== Elovl5, Very long chain fatty acid elongase 5, Mus musculus [Q8BHI7] ==

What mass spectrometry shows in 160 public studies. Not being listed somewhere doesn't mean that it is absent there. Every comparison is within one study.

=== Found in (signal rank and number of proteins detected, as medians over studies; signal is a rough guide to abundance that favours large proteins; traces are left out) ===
• fetal liver HSPCs; no. 890 of 3800 (1 study)
• liver-recruited macrophages; no. 1100 of 4600 (1 study)
• liver; no. 1700 of 5700 (43 studies, middle half 1200 to 2700)
• peritoneal macrophages; no. 2200 of 6800 (1 study)
• Hepa 1-6 cells; no. 2400 of 7800 (1 study)
• pancreatic cancer cells; no. 2300 of 7100 (1 study)
• lung; no. 2600 of 8400 (3 studies, 1700 to 3900)
• cortical neurons; no. 2300 of 6500 (2 studies, 1700 to 2900)
• hepatocytes; no. 2100 of 4900 (4 studies, 1000 to 4400)
• IMG microglial cells; no. 2700 of 7700 (2 studies, 2500 to 2900)
• mixed forebrain culture; no. 1800 of 3300 (1 study)
• NSC-34 cells; no. 2500 of 6300 (1 study)
• hippocampal neurons; no. 2900 of 8000 (1 study)
• CD4+ T cells; no. 2800 of 7100 (4 studies, 1800 to 4600)
• intestinal organoids; no. 2400 of 5300 (2 studies, 2100 to 2800)
• BV-2 cells; no. 2700 of 6200 (3 studies, 2600 to 3900)
• spinal cord stem cell cultures; no. 2400 of 4900 (1 study)
• cardiac outflow tract; no. 2800 of 6200 (1 study)
• N9 microglia; no. 2900 of 6300 (1 study)
• brain endothelial cells; no. 2900 of 6400 (2 studies, 1500 to 4300)
• colon; no. 3600 of 9400 (2 studies, 2900 to 4300)
• neural stem cells; no. 3100 of 6500 (2 studies, 2400 to 3700)
• hematopoietic progenitor cells; no. 3100 of 6600 (1 study)
• glomeruli; no. 3800 of 9700 (1 study)
• spinal cord macrophages; no. 3500 of 8400 (1 study)
• primary neurons; no. 3800 of 9200 (1 study)
• cortical astrocytes; no. 3200 of 6500 (1 study)
• dorsal root ganglion; no. 3500 of 7900 (3 studies, 2000 to 3900)
• glomerulus; no. 2600 of 4000 (1 study)
• hypothalamus; no. 3400 of 6700 (4 studies, 2500 to 4800)
• MH22a cells; no. 3300 of 6300 (1 study)
• T-cell blasts; no. 2700 of 4100 (1 study)
• glomerular endothelial cells; no. 2700 of 4000 (1 study)
• bone marrow-derived macrophages; no. 3400 of 6400 (2 studies, 2600 to 4300)
• neural progenitor cells; no. 3400 of 6300 (1 study)
• embryonic stem cells; no. 3400 of 6300 (6 studies, 2800 to 4200)
• embryonic fibroblasts; no. 3600 of 6900 (8 studies, middle half 2700 to 4500)
• NIH-3T3 cells; no. 3600 of 6800 (1 study)
• cytotoxic T cells; no. 3600 of 6600 (5 studies, 3100 to 4400)
• gastruloids; no. 3200 of 5000 (1 study)
• kidney glomerulus; no. 4300 of 8800 (1 study)
• CD8+ T cells; no. 3900 of 7100 (7 studies, 3100 to 4700)
• MutuDC cells; no. 3700 of 6400 (1 study)
• head; no. 3600 of 5800 (1 study)
• blood progenitor cells; no. 4500 of 8300 (1 study)
• hippocampal graft (Homo sapiens with Mus musculus); no. 4300 of 7600 (1 study)
• fibroblasts; no. 4400 of 7900 (1 study)
• microglia; no. 4200 of 7200 (2 studies, 4200 to 4300)
• spleen; no. 4600 of 8300 (3 studies, 3900 to 5900)
• splenic red pulp macrophages; no. 4100 of 6400 (1 study)
• ovary; no. 4000 of 5900 (1 study)
• epididymal white adipose tissue; no. 4300 of 6700 (2 studies, 4000 to 4600)
• T cells; no. 4100 of 6100 (1 study)
• brain; no. 5100 of 8900 (2 studies, 3400 to 6700)
• kidney; no. 4900 of 7900 (5 studies, 3000 to 6400)
• small intestine; no. 4700 of 6900 (1 study)
• thoracic aorta; no. 5100 of 7900 (1 study)
• lymph node T cells; no. 4900 of 7000 (1 study)
• striatum; no. 5300 of 8300 (2 studies, 5000 to 5600)
• thalamus; no. 5800 of 8800 (1 study)
• testis; no. 6200 of 9500 (2 studies, 5900 to 6500)
• hepatoma cells; no. 6000 of 8600 (1 study)

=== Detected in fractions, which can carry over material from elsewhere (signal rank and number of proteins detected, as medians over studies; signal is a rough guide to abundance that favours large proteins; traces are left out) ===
• mesothelial cells, membranes; no. 570 of 6000 (1 study)
• liver, membranes; no. 620 of 3500 (1 study)
• small intestinal epithelial cells, membranes; no. 1700 of 6400 (1 study)
• liver, cytoplasm; no. 1700 of 6600 (1 study)
• liver, nuclear extract; no. 1800 of 6500 (1 study)

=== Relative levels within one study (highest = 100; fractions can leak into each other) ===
• BV-2 cells 100, microglia 25, cultured microglia 11
• liver 100, kidney 30, brain 26
• fractions of neural stem cells: whole 100, nucleus 82, cytosol 31
• fractions of 4T1 cells: blebbisomes 100, motile vesicles 57, 2800 g pellet 39, large extracellular vesicles 16

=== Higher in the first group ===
• LPS + IL-4 stimulation vs naive [primary B cells from mouse lymph nodes, activated in culture]: quantified only in LPS + IL-4 (n=3)
• anti-CD40 + IL-4 (40 h) vs naive [B cells purified from lymph nodes of adult C57BL/6 mice]: 2.6× (n=3)
• anti-IgM (40 h) vs naive [B cells purified from lymph nodes of adult C57BL/6 mice]: 2.3× (n=3)
• anti-IgM + anti-CD40 (40 h) vs naive [B cells purified from lymph nodes of adult C57BL/6 mice]: 3.6× (n=3)
• anti-IgM + anti-CD40 + IL-4 (40 h) vs naive [B cells purified from lymph nodes of adult C57BL/6 mice]: 3.7× (n=3)
• anti-IgM + IL-4 (40 h) vs naive [B cells purified from lymph nodes of adult C57BL/6 mice]: 2.6× (n=3)
• LPS plus dexamethasone vs LPS alone (24 h) [bone marrow-derived macrophages differentiated in vitro with M-CSF from C57BL/6J mice]: 1.9× (n=4)
• wild-type C. rodentium-attached cells (6 dpi) vs uninfected [EpCAM+ colonic epithelial cells sorted from distal colon of C57BL/6 mice]: 2.1× (n=3)
• CRM12 C. rodentium-attached cells (6 dpi) vs uninfected [EpCAM+ colonic epithelial cells sorted from distal colon of C57BL/6 mice]: 2.3× (n=3)
• treated vs untreated [distal colon of mice]: 1.7× (n=8)
• CYLD-deficient vs wild-type, day 3 of reprogramming [mouse embryonic fibroblasts and early iPSC colonies during reprogramming with Yamanaka factors]: 1.8× (n=3)
• CYLD-deficient vs wild-type, day 4 of reprogramming [mouse embryonic fibroblasts and early iPSC colonies during reprogramming with Yamanaka factors]: 1.6× (n=3)
• 120 h vs 0 h [mouse embryonic stem cell-derived gastruloids]: 1.7× (n=3)
• Coasy ASO vs control ASO, both on CDAHFD [liver of mice]: 2× (n=6)
• IMT vs vehicle, both on a chow diet [ultrapure mitochondria isolated from liver of adult male C57BL/6N mice on a chow diet]: 2× (n=3)
• IMT vs vehicle, both on a high-fat diet [ultrapure mitochondria isolated from liver of adult male C57BL/6N mice on a high-fat diet]: 1.8× (n=3)
• lanifibranor (30 mg/kg, 21 days) vs vehicle [liver of female Lal-/- (lysosomal acid lipase-deficient) mice]: 3× (n=4)
• high-fat diet vs regular chow diet, 3 months [liver of Ldlr-deficient mice]: 3.1× (n=6)
• high-fat diet vs regular chow diet, 6 months [liver of Ldlr-deficient mice]: 3.4× (n=6)
• p62 S351A knock-in vs p62 wild type, both with hepatocyte Atg7 knockout [cytoplasmic fraction of livers from 3-month-old C57BL/6 mice]: 2.3×
• high-fat diet vs normal chow diet [liver of mice]: 1.5× (n=8)
• Ndufs4 knockout vs non-targeting control [allograft tumors of mouse melanoma cells grown in C57BL/6 mice]: 1.3× (n=4)
• APP NL-G-F knock-in vs wild type, 12 months old [CD11b-positive microglia isolated from cerebrum of mice]: 1.7× (n=3)
• cerulein-induced acute pancreatitis vs sham [pancreas of mice]: 1.8× (n=6)
• cold (5 °C) vs thermoneutral (30 °C), 3 weeks [subcutaneous white adipose tissue of male C57BL/6J mice]: 1.9× (n=5)

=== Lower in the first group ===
• quizartinib (24 h) vs untreated [mouse Ba/F3 cells expressing FLT3-ITD with the insertion in the tyrosine kinase domain]: 3.2× (n=4)
• DSS colitis day 10 vs healthy [decellularized extracellular matrix of colon from mice]: 3.2× (n=5)
• Beng50 vs untreated, wild-type cells [cultured mouse cells with wild-type ZNG1]: quantified only in WT untreated (n=4)
• differentiated enterocyte-like state (Wnt inhibition with IWP-2) vs crypt-like state (Wnt stimulation with CHIR99021) [mini-gut organoids grown from mouse Lgr5+ intestinal stem cells in Matrigel]: 7.2× (n=3)
• differentiated (Wnt inhibition, IWP-2) vs crypt-like (Wnt stimulation, CHIR99021) [mini-gut organoids grown in Matrigel from mouse Lgr5+ intestinal stem cells]: 7.5× (n=3)
• hepatocyte Tsc1 knockout with RagA GTP vs wild type [livers of adult female mice after 24 h fasting]: 2.2× (n=4)
• cold (5 °C) vs thermoneutral (30 °C), 3 weeks [liver of male C57BL/6J mice]: 2.5× (n=8)
• arachidonic acid-rich ARASCO oil diet vs standard HFFC diet, in Faah S268D knock-in mice [liver of adult mice fed a high-fat, high-fructose, high-cholesterol (HFFC) diet]: 2.6× (n=7)
• hepatocyte-specific Atg7 knockout vs control [cytoplasmic fraction of livers from 3-month-old C57BL/6 mice]: 2.1×
• Neisseria OMVs (50 µg/mL, 24 h) vs PBS [mouse macrophages in culture]: 1.7× (n=3)
• IFN-γ activation vs resting [phagosomes isolated from RAW264.7 mouse macrophages]: 2.4× (n=3)
• imiquimod with vehicle gel vs vehicle gel only [back skin of adult mice]: 1.9× (n=6)

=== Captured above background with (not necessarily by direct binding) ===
• PSD95-TurboID in stratum oriens vs control TurboID [biotinylated proteins captured from hippocampal CA1 of mice]: quantified only in Stratum oriens (n=4)
• PSD95-TurboID in stratum radiatum vs control TurboID [biotinylated proteins captured from hippocampal CA1 of mice]: quantified only in Stratum radiatum (n=4)
• PSD95 intrabody-TurboID vs control TurboID [biotinylated proteins captured from hippocampal CA1 pyramidal neurons of mice]: 2.6× (n=4)

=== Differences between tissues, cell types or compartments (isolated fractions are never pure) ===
• MoVes vs large EVs [extracellular vesicles from mouse 4T1 breast cancer cells]: 3× higher (n=3)
• brain capillary fraction vs whole brain lysate [Mus musculus]: 4.8× higher (n=4)
• isolated brain endothelial cells vs full brain tissue [Mus musculus]: quantified only in Brain endothelial cells (n=4)
• liver vs brain [Mus musculus]: 3.9× higher (n=2)
• lung vs liver, ZT7 [Mus musculus nuclear extract]: 6.2× lower (n=3)
• mesangial cells vs endothelial cells [Mus musculus]: 2.3× lower (n=5)
• nucleus vs cytosol [mouse neural stem cells]: 2.6× higher (n=4)
• pDC vs cDC2 [Mus musculus]: 1.5× lower (n=4)
• podocytes vs endothelial cells [Mus musculus]: 2.2× lower (n=5)

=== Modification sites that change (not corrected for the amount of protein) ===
• S290 phosphorylation (Q8BHI7): BVD-523 vs no inhibitor, wild-type Erk1, day 3 [mouse NIH3T3 cell clones stably expressing human Erk1]: 4.2× lower (n=3)